**Sus scrofa Programmed cell death 11 (PDCD11)**

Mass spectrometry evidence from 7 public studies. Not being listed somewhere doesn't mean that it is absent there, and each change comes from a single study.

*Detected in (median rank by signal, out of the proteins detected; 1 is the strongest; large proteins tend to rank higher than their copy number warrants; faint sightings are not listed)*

- granulosa cells | #840 of 3100 (1 study)
- pancreatic ductal organoids | #1500 of 8300 (1 study)
- pancreas | #2900 of 6500 (2 studies, 2500 to 3300)
- peripheral blood mononuclear cells | #2000 of 2800 (1 study)
- jejunum | #2300 of 3500 (1 study)
- anterior pituitary cells | #3900 of 6400 (1 study)